# Ccnl1 (Cyclin-L1), Rattus norvegicus

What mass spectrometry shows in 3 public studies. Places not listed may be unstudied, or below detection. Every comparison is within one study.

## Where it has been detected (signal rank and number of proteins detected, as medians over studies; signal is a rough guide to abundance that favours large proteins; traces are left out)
  R28 cells	no. 2900 of 4200 (1 study)
  INS-1E cells	no. 5500 of 10000 (1 study)

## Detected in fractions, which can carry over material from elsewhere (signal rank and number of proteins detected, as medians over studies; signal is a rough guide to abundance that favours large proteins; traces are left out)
  INS-1E cells, nucleus	no. 1800 of 9300 (1 study)

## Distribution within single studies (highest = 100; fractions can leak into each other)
  fractions of INS-1E cells: nucleus 100, whole 11, membranes 10

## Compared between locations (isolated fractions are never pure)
  Rattus norvegicus INS-1E cells | nucleus vs total lysate | 8.1× higher (n=3)

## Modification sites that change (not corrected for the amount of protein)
  S336 phosphorylation (Q9R1Q2): differentiated rat L6 myotubes | hyperosmotic stress vs untreated | 2.5× lower (n=3)
  S353 phosphorylation (Q9R1Q2): differentiated rat L6 myotubes | hyperosmotic stress vs untreated | 2× lower (n=3)
  S356 phosphorylation (Q9R1Q2): differentiated rat L6 myotubes | DNP vs untreated | 1.5× higher (n=4)
  S356 phosphorylation (Q9R1Q2): differentiated rat L6 myotubes | hyperosmotic stress vs untreated | 3.2× lower (n=3)
  T326 phosphorylation (Q9R1Q2): differentiated rat L6 myotubes | hyperosmotic stress vs untreated | 2.3× higher (n=3)